Candida albicans SAP5, Secreted aspartic protease 5 [P43094]

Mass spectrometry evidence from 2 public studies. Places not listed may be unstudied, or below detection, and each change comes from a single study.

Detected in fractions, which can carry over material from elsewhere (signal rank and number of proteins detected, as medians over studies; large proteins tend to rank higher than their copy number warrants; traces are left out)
- biofilm, extracellular vesicles [rank 1 of 400 (1 study)]

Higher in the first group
- Lee medium vs YNB minimal medium, in Candida albicans SC5314 cells: 5.1x (n=4)
- Spider medium vs YNB minimal medium, in Candida albicans SC5314 cells: 2.2x (n=4)